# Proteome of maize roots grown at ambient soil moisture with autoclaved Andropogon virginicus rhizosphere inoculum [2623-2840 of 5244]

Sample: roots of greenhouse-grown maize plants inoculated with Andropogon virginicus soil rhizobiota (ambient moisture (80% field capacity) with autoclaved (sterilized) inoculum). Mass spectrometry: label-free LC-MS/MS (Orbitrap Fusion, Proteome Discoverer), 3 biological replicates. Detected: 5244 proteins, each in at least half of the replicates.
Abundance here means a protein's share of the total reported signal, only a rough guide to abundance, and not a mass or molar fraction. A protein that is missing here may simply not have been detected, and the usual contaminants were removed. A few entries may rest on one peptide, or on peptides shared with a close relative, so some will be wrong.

2623. CARB_0 – Carbamoyl-phosphate synthase (glutamine-hydrolyzing) [A0A3L6FGN4] — 25 ppm
2624. LOC100279891 – Inositol-1,3,4-trisphosphate 5/6-kinase [B4FBE5] — 25 ppm
2625. Zm00014a_003497 – submitted name: Acetyl-CoA acetyltransferase, cytosolic 1 [A0A317YB44] — 25 ppm
2626. GPP1_0 – submitted name: (DL)-glycerol-3-phosphatase 1, mitochondrial [A0A3L6G941] — 25 ppm
2627. ipk1A – Inositol-pentakisphosphate 2-kinase [A4GWX8] — 25 ppm
2628. B6TK50 – submitted name: Armadillo/beta-catenin-like repeat family protein — 25 ppm
2629. At5g48380_1 – submitted name: Inactive leucine-rich repeat receptor-like protein kinase [A0A3L6G3N3] — 25 ppm
2630. GBP2_0 – submitted name: Guanylate-binding protein 2 [A0A3L6EAX6] — 25 ppm
2631. LOC100382444 – Glycosyltransferase [C0P7U4] — 25 ppm
2632. LOC100286114 – Mitochondrial pyruvate carrier [B6UEL2] — 25 ppm
2633. B6TC04 – Uncharacterized protein — 25 ppm
2634. Zm00014a_037662 – RING-type E3 ubiquitin transferase [A0A3L6G7Q6] — 25 ppm
2635. Zm00014a_026667 – X8 domain-containing protein [A0A317Y598] — 25 ppm
2636. ZEAMMB73_Zm00001d028923 – submitted name: Putative pre-mRNA-splicing factor ATP-dependent RNA helicase DEAH3 [A0A1D6K0V8] — 25 ppm
2637. LOC100382287 – submitted name: SPFH/Band 7/PHB domain-containing membrane-associated protein family [C0P654] — 25 ppm
2638. LOC100382399 – submitted name: Putative MO25-like protein [C0P797] — 25 ppm
2639. ZEAMMB73_Zm00001d030014 – submitted name: Tobamovirus multiplication protein 2A [A0A1D6K8Z2] — 25 ppm
2640. LOC542286 – submitted name: Anthranilate synthase homolog1 [A0A1D6E923] — 25 ppm
2641. B6U6T6 – 3-isopropylmalate dehydratase — 25 ppm
2642. ZEAMMB73_Zm00001d037734 – Serine/threonine-protein phosphatase 5 [A0A1D6M065] — 25 ppm
2643. FLA7_1 – submitted name: Fasciclin-like arabinogalactan protein 7 [A0A3L6F223] — 25 ppm
2644. ZEAMMB73_Zm00001d024379 – Xyloglucan endotransglucosylase/hydrolase [B4FTH5] — 25 ppm
2645. Os06g0167600_0 – Proteasome subunit alpha type [A0A3L6ED73] — 25 ppm
2646. ZEAMMB73_Zm00001d050822 – submitted name: CLP protease regulatory subunit CLPX3 mitochondrial [A0A1D6Q3F7] — 25 ppm
2647. LOC100283408 – AT-hook motif nuclear-localized protein [A0A1D6ESA9] — 25 ppm
2648. LOC100191224 – Proteasome subunit alpha type [B4F822] — 25 ppm
2649. ZEAMMB73_Zm00001d002000 – Lipoxygenase [A0A1D6DVH5] — 25 ppm
2650. LOC100382057 – submitted name: Ubiquitin-conjugating enzyme E2 variant 1C [C0P3Z8] — 25 ppm
2651. SAG39_0 – submitted name: Senescence-specific cysteine protease SAG39 [A0A3L6G3W7] — 25 ppm
2652. ZEAMMB73_Zm00001d030126 – submitted name: 26S proteasome non-ATPase regulatory subunit 13 homolog A [A0A1D6KA46] — 25 ppm
2653. HSP23.6 – submitted name: Heat shock protein, mitochondrial [A0A3L6EJI2] — 25 ppm
2654. ZEAMMB73_Zm00001d038143 – submitted name: GDSL esterase/lipase [A0A1D6M3T8] — 25 ppm
2655. CYP19-3_1 – Peptidyl-prolyl cis-trans isomerase [A0A3L6E0F9] — 25 ppm
2656. ZEAMMB73_Zm00001d002028 – submitted name: Protein FATTY ACID EXPORT 2 chloroplastic [A0A1D6DVR9] — 25 ppm
2657. A0A3L6G1E4 – Amine oxidase — 25 ppm
2658. A0A317Y645 – Nascent polypeptide-associated complex subunit beta — 25 ppm
2659. Zm00014a_038079 – 60S ribosomal protein L31 [A0A317YJ73] — 25 ppm
2660. LOC100286077 – Purple acid phosphatase [A0A1D6HR96] — 25 ppm
2661. LOC100216921 – submitted name: Protein kinase superfamily protein [C0PEZ1] — 25 ppm
2662. LOX1.1_1 – Lipoxygenase [A0A3L6FC01] — 25 ppm
2663. PUX7_0 – UBX domain-containing protein [A0A3L6FYU6] — 25 ppm
2664. B4FN29 – Tubulin_C domain-containing protein — 25 ppm
2665. LOC103627487 – submitted name: Cytochrome b5 [B6SM43] — 25 ppm
2666. PDIL5-2 – submitted name: Protein disulfide isomerase [Q5EUD3] — 25 ppm
2667. LOC100274754 – submitted name: Succinate dehydrogenase subunit 4 mitochondrial [C4J8S0] — 25 ppm
2668. B6TLT3 – Tetratricopeptide repeat protein 38 — 25 ppm
2669. tmem18_0 – Transmembrane protein 18 [A0A3L6F1B5] — 24 ppm
2670. LOC100383088 – submitted name: Coronatine-insensitive protein 1 [C0PCZ0] — 24 ppm
2671. LOC100501714 – PKS_ER domain-containing protein [C4J5E9] — 24 ppm
2672. LOC103641916 – submitted name: p-loop containing nucleoside triphosphate hydrolase superfamily protein [K7UKR7] — 24 ppm
2673. Zm00014a_009199 – Purple acid phosphatase [A0A317Y5S0] — 24 ppm
2674. Zm00014a_030806 – submitted name: SPX domain-containing membrane protein [A0A3L6ESP9] — 24 ppm
2675. ZEAMMB73_Zm00001d021558 – submitted name: (S)-ureidoglycine aminohydrolase [A0A1D6ICB7] — 24 ppm
2676. LOC100276451 – Uncharacterized protein [B6TBJ2] — 24 ppm
2677. Zm00014a_001518 – DEK_C domain-containing protein [A0A317YIH9] — 24 ppm
2678. mbd106 – submitted name: Methyl binding domain106 [Q94IQ8] — 24 ppm
2679. LOC100217261 – submitted name: ADP-ribosylation factor-like protein 8A [B6SUV2] — 24 ppm
2680. A0A3L6EUL5 – submitted name: Cullin-3A — 24 ppm
2681. LOC100284692 – 5'-deoxynucleotidase [A0A1D6NHN6] — 24 ppm
2682. LOC100216801 – Transmembrane protein 33 [B6UHT1] — 24 ppm
2683. LOC100274411 – submitted name: Splicing factor CC1-like [B4FWC4] — 24 ppm
2684. At2g31810_2 – Acetohydroxy-acid synthase small subunit [A0A3L6F3V9] — 24 ppm
2685. LOC100193714 – submitted name: Universal stress family protein [C0HGH7] — 24 ppm
2686. LOC100194286 – ATP-dependent Clp protease proteolytic subunit [B6TS08] — 24 ppm
2687. LOC100282356 – submitted name: Oligouridylate-binding protein 1C [B6T6H4] — 24 ppm
2688. AXR4 – submitted name: Protein AUXIN RESPONSE 4 [A0A3L6EXI5] — 24 ppm
2689. LOC103644011 – Inosine-5'-monophosphate dehydrogenase [A0A1D6L4K3] — 24 ppm
2690. CCT4_1 – T-complex protein 1 subunit delta [A0A3L6F3B8] — 24 ppm
2691. B6T883 – Cysteine proteinase inhibitor — 24 ppm
2692. A0A317YJS2 – Serine/threonine-protein phosphatase — 24 ppm
2693. C0PDK8 – Selenoprotein O — 24 ppm
2694. B6SJS7 – Nascent polypeptide-associated complex subunit beta — 24 ppm
2695. Os02g0532500 – Germin-like protein [A0A3L6EQQ4] — 24 ppm
2696. LOC100282734 – Ribosome-recycling factor, chloroplastic [B6TAV8] — 24 ppm
2697. ZEAMMB73_Zm00001d048090 – Purple acid phosphatase [C0HHY2] — 24 ppm
2698. LOC100285126 – submitted name: SelT-like protein [B6U144] — 24 ppm
2699. ZEAMMB73_Zm00001d016410 – submitted name: RNA-binding (RRM/RBD/RNP motifs) family protein [A0A1D6H7I6] — 24 ppm
2700. LOC100272839 – submitted name: SH3 domain-containing protein 2 [B4G128] — 24 ppm
2701. ZEAMMB73_Zm00001d025340 – submitted name: Calcineurin-like metallo-phosphoesterase superfamily protein [A0A1D6J6K6] — 24 ppm
2702. LOC103640509 – Calcium-transporting ATPase [A0A1D6KEV9] — 24 ppm
2703. IMDH2 – 3-isopropylmalate dehydrogenase [A0A3L6FYD1] — 24 ppm
2704. LOC100193329 – submitted name: B-box zinc finger protein 19 [B7ZWS9] — 24 ppm
2705. ZEAMMB73_Zm00001d033579 – Uncharacterized protein [A0A1D6L078] — 24 ppm
2706. ZEAMMB73_Zm00001d018450 – submitted name: Trimeric LpxA-like enzyme [A0A1D6HP23] — 24 ppm
2707. LOC100273548 – Protein arginine N-methyltransferase [B4FW80] — 24 ppm
2708. P30755 – Histone H2B.1 — 24 ppm
2709. LOC100502497 – Ras-related protein RABE1c [C4JC14] — 24 ppm
2710. LOC100502335 – submitted name: Beta-glucosidase 11 [C4JAJ7] — 24 ppm
2711. LOC100279743 – Phytocyanin domain-containing protein [B7ZZQ5] — 24 ppm
2712. A0A3L6EBM1 – submitted name: Putative sugar phosphate/phosphate translocator — 24 ppm
2713. Zm00014a_034322 – submitted name: Protein FLX-like 1 [A0A3L6EN97] — 24 ppm
2714. ZEAMMB73_Zm00001d026585 – submitted name: Trypsin family protein [A0A1D6JHP6] — 24 ppm
2715. LOC100276458 – Inhibitor I9 domain-containing protein [B6TBN9] — 24 ppm
2716. ZEAMMB73_Zm00001d012857 – submitted name: DNA-directed RNA polymerases II IV and V subunit 8B [A0A1D6GDB7] — 24 ppm
2717. LOC100192936 – submitted name: Delta3,5-delta2,4-dienoyl-CoA isomerase [B4FD65] — 24 ppm
2718. B6UHH1 – Uncharacterized protein — 24 ppm
2719. B6TPQ1 – Calcium-dependent phosphotriesterase superfamily protein — 24 ppm
2720. PA200 – submitted name: Proteasome activator subunit 4 [A0A3L6E6J5] — 24 ppm
2721. YTHDF1_2 – submitted name: YTH domain-containing family protein 1 [A0A3L6F6T9] — 24 ppm
2722. LOC100282989 – Prefoldin subunit 3 [A0A1D6MX78] — 24 ppm
2723. B6T9W6 – submitted name: Charged multivesicular body protein 1b — 24 ppm
2724. HSP70_6 – submitted name: Heat shock cognate protein [A0A3L6FUN8] — 24 ppm
2725. Zm00014a_043798 – submitted name: Upstream activation factor subunit spp27 [A0A3L6FT54] — 23 ppm
2726. NIT2 – submitted name: Nitrilase 2 [Q6YDN1] — 23 ppm
2727. LOC542016 – Non-specific serine/threonine protein kinase [B7ZZU3] — 23 ppm
2728. C0PP27 – Inositol-1-monophosphatase — 23 ppm
2729. PRA1B4_2 – PRA1 family protein [A0A3L6FLD5] — 23 ppm
2730. ZEAMMB73_Zm00001d050526 – submitted name: Importin beta-like SAD2 [A0A1D6Q215] — 23 ppm
2731. Zm00014a_011446 – 7,8-dihydroneopterin aldolase [A0A317Y1A2] — 23 ppm
2732. A0A3L6EYT2 – 60S acidic ribosomal protein P0 — 23 ppm
2733. LOC103635582 – Mannosyl-glycoprotein endo-beta-N-acetylglucosaminidase [A0A1D6FNX6] — 23 ppm
2734. LOC100381984 – submitted name: Importin subunit beta-1 [A0A1D6MWV7] — 23 ppm
2735. A0A317YA79 – Transmembrane 9 superfamily member — 23 ppm
2736. LOC100502532 – submitted name: Chloride channel protein CLC-b [K7VJQ9] — 23 ppm
2737. B6TB39 – submitted name: Fructokinase-2 — 23 ppm
2738. ZEAMMB73_Zm00001d027734 – submitted name: Putative receptor-like protein kinase [A0A1D6JP48] — 23 ppm
2739. A0A3L6EEH4 – submitted name: mRNA-decapping enzyme subunit 2 — 23 ppm
2740. Zm00014a_024588 – submitted name: Serine/threonine-protein phosphatase 6 regulatory subunit 3 [A0A3L6G4W7] — 23 ppm
2741. Zm00014a_002512 – submitted name: ATP-dependent Clp protease ATP-binding subunit CLPT1, chloroplastic [A0A317YHG0] — 23 ppm
2742. UGT85A24_1 – Glycosyltransferase [A0A3L6EX12] — 23 ppm
2743. At3g50280_4 – submitted name: Putative acetyltransferase [A0A3L6EB87] — 23 ppm
2744. LOC103649870 – Pectin acetylesterase [A0A1D6MMW2] — 23 ppm
2745. NUDT15_0 – submitted name: Nudix hydrolase 15, mitochondrial [A0A3L6F6G0] — 23 ppm
2746. LOC100193950 – submitted name: Guanylate-binding family protein [A0A1D6H3C9] — 23 ppm
2747. ZEAMMB73_Zm00001d015065 – RRM domain-containing protein [A0A1D6GYZ1] — 23 ppm
2748. LOC103630179 – Endoplasmic reticulum transmembrane protein [A0A1D6M104] — 23 ppm
2749. ZEAMMB73_Zm00001d014786 – BRCA1-A complex subunit BRE [A0A1D6GWC2] — 23 ppm
2750. LOC100284372 – Nascent polypeptide-associated complex subunit beta [B4FL49] — 23 ppm
2751. B6UGP9 – submitted name: 40S ribosomal protein S15 — 23 ppm
2752. ZEAMMB73_Zm00001d018418 – submitted name: Oxidoreductase zinc-binding dehydrogenase family protein [B4FFA1] — 23 ppm
2753. Zm00014a_039605 – Uncharacterized protein [A0A3L6FDP5] — 23 ppm
2754. PER42 – Peroxidase [B4G1S4] — 23 ppm
2755. AAE5_0 – submitted name: Putative acyl-activating enzyme 5, peroxisomal [A0A3L6FYT5] — 23 ppm
2756. LOC100216749 – ATP-dependent (S)-NAD(P)H-hydrate dehydratase [B4FJJ9] — 23 ppm
2757. CXE15_7 – submitted name: Putative carboxylesterase 15 [A0A3L6DUV3] — 23 ppm
2758. ZEAMMB73_Zm00001d035065 – submitted name: EMBRYO DEFECTIVE 140 [A0A1D6LE72] — 23 ppm
2759. LOC100383950 – submitted name: Abscisic acid receptor PYL2 [C0PK92] — 23 ppm
2760. LOC103635858 – submitted name: SAP domain-containing protein [A0A1D6K4K5] — 23 ppm
2761. EXO70A1_13 – Exocyst subunit Exo70 family protein [A0A3L6EMD1] — 23 ppm
2762. ZEAMMB73_Zm00001d015036 – submitted name: Putative ROP family GTPase ROP9 [Q84J68] — 23 ppm
2763. Os03g0700700_6 – Lipoxygenase [A0A3L6EVN0] — 23 ppm
2764. LSM4 – U6 snRNA-associated Sm-like protein LSm4 [B6UB12] — 23 ppm
2765. LOC100283675 – submitted name: Protein RAE1 [B6TKI9] — 23 ppm
2766. B7ZXC5 – Thioredoxin — 23 ppm
2767. ZEAMMB73_Zm00001d005295 – submitted name: DNA-directed RNA polymerases II IV and V subunit 3 [A0A1D6ELK2] — 23 ppm
2768. C0PP57 – Protein disulfide-isomerase — 23 ppm
2769. apt1 – Adenine phosphoribosyltransferase [Q6RYT6] — 23 ppm
2770. A0A3L6FXS3 – submitted name: Spermidine synthase 1 — 23 ppm
2771. ZEAMMB73_Zm00001d042768 – submitted name: Hevamine-A [A0A1D6N6L9] — 22 ppm
2772. B6SZI2 – submitted name: Sphingosine-1-phosphate lyase — 22 ppm
2773. B6SU66 – Glycosyltransferase — 22 ppm
2774. AMC1_8 – submitted name: Metacaspase-1 [A0A3L6DDT2] — 22 ppm
2775. B6U9L3 – submitted name: COX VIIa-like protein — 22 ppm
2776. B4FZC0 – MORF/ORRM1/DAG-like MORF domain-containing protein — 22 ppm
2777. LOC100273004 – submitted name: Transducin family protein / WD-40 repeat family protein [C4JBP2] — 22 ppm
2778. ZEAMMB73_Zm00001d042451 – submitted name: Vacuolar protein sorting-associated protein 53 A [A0A1D6N421] — 22 ppm
2779. LECH_2 – Dirigent protein [A0A3L6DWG0] — 22 ppm
2780. LOC100272428 – Sulfurtransferase [K7U7U1] — 22 ppm
2781. LOC100304222 – submitted name: Calmodulin-binding receptor-like cytoplasmic kinase 3 [A0A1D6KAS2] — 22 ppm
2782. LOC100304216 – submitted name: FKBP-type peptidyl-prolyl cis-trans isomerase 5 isoform 2 [C0HDS7] — 22 ppm
2783. LOC103632841 – submitted name: Mitochondrial phosphate carrier protein 2 mitochondrial [A0A1D6I5Q9] — 22 ppm
2784. Os05g0567100_7 – submitted name: Aspartic proteinase oryzasin-1 [A0A3L6FKE3] — 22 ppm
2785. LOC541989 – Seryl-tRNA synthetase [B4FRC4] — 22 ppm
2786. NBP – submitted name: Nucleic acid-binding protein [Q41834] — 22 ppm
2787. clptm1 – submitted name: Cleft lip and palate transmembrane protein 1 [A0A3L6G313] — 22 ppm
2788. ARF_3 – submitted name: ADP-ribosylation factor [A0A3L6ENT4] — 22 ppm
2789. Q9FQB1 – submitted name: Glutathione S-transferase GST 28 — 22 ppm
2790. pk3 – Receptor-like serine/threonine-protein kinase [O82103] — 22 ppm
2791. Zm00014a_040264 – Import inner membrane translocase subunit [A0A3L6FE14] — 22 ppm
2792. ZEAMMB73_Zm00001d007661 – Glutathione synthase [A0A1D6F7V0] — 22 ppm
2793. LOC100280963 – ATP-dependent Clp protease proteolytic subunit [B4FQY8] — 22 ppm
2794. LOC100272720 – submitted name: Monothiol glutaredoxin-S17 [B4FQ54] — 22 ppm
2795. ZEAMMB73_Zm00001d012446 – V-type proton ATPase subunit a [A0A1D6G8T6] — 22 ppm
2796. B6T437 – submitted name: DnaJ subfamily C member 7 — 22 ppm
2797. LOC100191683 – BI1-like protein [B4F9R8] — 22 ppm
2798. LOC100281589 – Protein NRT1/ PTR FAMILY 5.10 [B7ZYK0] — 22 ppm
2799. ZEAMMB73_Zm00001d014614 – Xyloglucan endotransglucosylase/hydrolase [A0A1D6GUH3] — 22 ppm
2800. LOC100274090 – submitted name: Plant UBX domain-containing protein 8 [B4FZ01] — 22 ppm
2801. CXE18_3 – submitted name: Putative carboxylesterase 18 [A0A3L6E079] — 22 ppm
2802. DRP1E_0 – submitted name: Dynamin-related protein 1E [A0A317Y590] — 22 ppm
2803. IRL3 – submitted name: Plant intracellular Ras-group-related LRR protein 3 [A0A3L6G4N8] — 22 ppm
2804. ZEAMMB73_Zm00001d019299 – Probable cytosolic iron-sulfur protein assembly protein CIAO1 homolog [A0A1D6HWP7] — 22 ppm
2805. LACS4_0 – submitted name: Long chain acyl-CoA synthetase 4 [A0A3L6FT11] — 22 ppm
2806. SSL3_3 – submitted name: Protein STRICTOSIDINE SYNTHASE-LIKE 3 [A0A317YH60] — 22 ppm
2807. ZCN12 – submitted name: ZCN12 [A8WES4] — 22 ppm
2808. 5FCL – submitted name: 5-formyltetrahydrofolate cyclo-ligase, mitochondrial [A0A3L6FSE8] — 22 ppm
2809. B6UEW2 – submitted name: Polyol transporter protein 4 — 22 ppm
2810. B6TJ84 – submitted name: Translation initiation factor eIF-2B gamma subunit — 22 ppm
2811. LOC100285758 – Peptidylprolyl isomerase [B4FUK2] — 22 ppm
2812. LOC100284620 – submitted name: F-box protein PP2-B10 [A0A1D6HP31] — 22 ppm
2813. LOC100191513 – submitted name: 2-oxoisovalerate dehydrogenase subunit alpha 2 mitochondrial [K7TN43] — 22 ppm
2814. LOC100273635 – submitted name: Protein farnesyltransferase/geranylgeranyltransferase type-1 subunit alpha [B4FHK0] — 22 ppm
2815. TIF3D1_1 – Eukaryotic translation initiation factor 3 subunit D [A0A3L6E8W2] — 22 ppm
2816. ZEAMMB73_Zm00001d008851 – submitted name: Density-regulated protein [A0A1D6FGB7] — 22 ppm
2817. LA1_1 – submitted name: La protein 1 [A0A3L6EMZ2] — 22 ppm
2818. GLYR2 – submitted name: Glyoxylate/succinic semialdehyde reductase 2, chloroplastic [A0A3L6FCI7] — 22 ppm
2819. B6TCN5 – submitted name: Nudix type motif 22 — 22 ppm
2820. A0A3L6DI92 – Histone H3 — 22 ppm
2821. Zm00014a_017285 – C2 domain-containing protein [A0A3L6GAX7] — 22 ppm
2822. LOC100285982 – submitted name: LSM7-like [B6U772] — 22 ppm
2823. LOC100274532 – submitted name: Lecithin-cholesterol acyltransferase-like 1 [B4FU03] — 22 ppm
2824. AsnS4 – Asparagine synthetase [glutamine-hydrolyzing] [B5U8J9] — 22 ppm
2825. LOC100382650 – submitted name: 3-hydroxyisobutyryl-CoA hydrolase-like protein 2 mitochondrial [C0P9Q0] — 22 ppm
2826. LOC100191592 – Chitinase [B4F9D5] — 22 ppm
2827. ZEAMMB73_Zm00001d054017 – submitted name: Signal peptide peptidase [A0A1D6QUM7] — 22 ppm
2828. ZEAMMB73_Zm00001d003504 – FSH1 domain-containing protein [A0A1D6E9J4] — 22 ppm
2829. ZEAMMB73_Zm00001d028762 – submitted name: 6-phosphofructo-2-kinase/fructose-26-bisphosphatase [A0A1D6JZF8] — 21 ppm
2830. B6SRV4 – dCTP pyrophosphatase 1 — 21 ppm
2831. LOC100273233 – submitted name: Regulator of chromosome condensation2 [B4FTT2] — 21 ppm
2832. ZEAMMB73_Zm00001d043335 – submitted name: Branched-chain-amino-acid aminotransferase 5 chloroplastic [A0A1D6NAM8] — 21 ppm
2833. A0A3L6GBS0 – Peptidyl-prolyl cis-trans isomerase — 21 ppm
2834. LOC100279253 – Aspartyl-tRNA synthetase [B7ZX71] — 21 ppm
2835. LOC103654870 – Uncharacterized conserved protein UCP015417 vWA [K7UF81] — 21 ppm
2836. LOC100279256 – Endoglucanase [B7ZX74] — 21 ppm
2837. B6TKI3 – submitted name: Calmodulin binding protein — 21 ppm
2838. ZEAMMB73_Zm00001d051678 – submitted name: WD40, G-beta domain containing family protein, family [A0A1D6Q999] — 21 ppm
2839. LOC100273606 – submitted name: Chloroplast chaperonin 10 [B4FBN1] — 21 ppm
2840. ZEAMMB73_Zm00001d032804 – Inosine triphosphate pyrophosphatase [A0A1D6KU38] — 21 ppm